3(2), 5-bisphosphate nucleotidase 1 (BPNT1) in Oryctolagus cuniculus [A0A5F9CU16]

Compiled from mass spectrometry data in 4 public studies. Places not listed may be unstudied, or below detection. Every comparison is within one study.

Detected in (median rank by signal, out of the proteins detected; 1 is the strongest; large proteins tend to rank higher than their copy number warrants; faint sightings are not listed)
* heart left ventricle: #940 of 4300 (1 study)
* liver: #540 of 800 (3 studies, 520 to 730)
* liver (Oryctolagus cuniculus with Rabbit haemorrhagic disease virus): #760 of 1200 (1 study)